# Glycine max GLYMA_16G089000, 1-deoxy-D-xylulose-5-phosphate reductoisomerase

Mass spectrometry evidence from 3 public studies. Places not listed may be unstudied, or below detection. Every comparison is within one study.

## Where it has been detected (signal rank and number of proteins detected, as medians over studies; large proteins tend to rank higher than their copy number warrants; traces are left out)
* leaf (Glycine max with Tetranychus urticae)  rank 42 of 840 (1 study)
* leaf  rank 140 of 1800 (3 studies, 110 to 200)

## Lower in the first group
* first trifoliate leaves of soybean (Williams 82) seedlings grown hydroponically | low phosphate vs high phosphate | 2.2x (n=3)
* leaves of soybean plants (Glycine max) | Tetranychus urticae infestation (21 days) vs not infested | 2.9x (n=3)